# PC 50:4

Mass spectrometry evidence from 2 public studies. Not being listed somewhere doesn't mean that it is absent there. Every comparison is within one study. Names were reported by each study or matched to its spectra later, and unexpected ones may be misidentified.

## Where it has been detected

- brain (Mus musculus) [1 study]
- basal ganglia (Mus musculus) [1 study]
- cerebellum (Mus musculus) [1 study]
- cerebral cortex (Mus musculus) [1 study]
- hippocampus (Mus musculus) [1 study]
- hypothalamus (Mus musculus) [1 study]
- medulla (Mus musculus) [1 study]
- midbrain (Mus musculus) [1 study]
- olfactory bulb (Mus musculus) [1 study]
- pons (Mus musculus) [1 study]
- thalamus (Mus musculus) [1 study]

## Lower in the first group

- brain of 8-10 week old male C57BL/6J mice | Fads2 knockout vs wild type | 2.7× (n=3)